Phosphatidylcholine species in human MRC-5 fibroblasts infected with human cytomegalovirus

Human MRC-5 lung fibroblasts were grown to confluence, deprived of serum and infected with the TB40/E strain of human cytomegalovirus (HCMV) at a multiplicity of three infectious units per cell. Phosphatidylcholine (PC) species were measured by reverse-phase LC-MS/MS and named by total acyl carbons and double bonds. HCMV is a herpesvirus known to reprogram host lipid metabolism, including fatty acid elongation into very long chains. The lipids measured are made by the host cells, not the virus.

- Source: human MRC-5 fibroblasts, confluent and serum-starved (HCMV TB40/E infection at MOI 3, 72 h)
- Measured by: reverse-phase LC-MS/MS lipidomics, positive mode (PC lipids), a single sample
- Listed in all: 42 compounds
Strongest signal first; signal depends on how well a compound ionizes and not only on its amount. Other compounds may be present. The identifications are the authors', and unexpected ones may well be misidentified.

- PC 34:1
- PC 32:1
- PC 34:2
- PC 36:2
- PC 36:1
- PC 32:2
- PC 30:0
- PC 32:0
- PC 36:3
- PC 34:3
- PC 38:3
- PC 36:4
- PC 38:5
- PC 38:4
- PC 36:5
- PC 38:6
- PC 34:0
- PC 40:7
- PC 34:4
- PC 28:1
- PC 40:4
- PC 40:3
- PC 40:5
- PC 38:1
- PC 40:2
- PC 42:4
- PC 42:2
- PC 42:3
- PC 42:5
- PC 44:2
- PC 42:6
- PC 42:1
- PC 44:1
- PC 44:5
- PC 46:2
- PC 44:6
- PC 46:5
- PC 46:4
- PC 46:3
- PC 48:4
- PC 48:5
- PC 48:6

Monounsaturated species with 32 or 34 carbons, PC 34:1 and PC 32:1, lead the list, as is typical of cultured fibroblasts. Species with 46 or 48 total carbons, which must carry a very long acyl chain, are detected only at trace levels.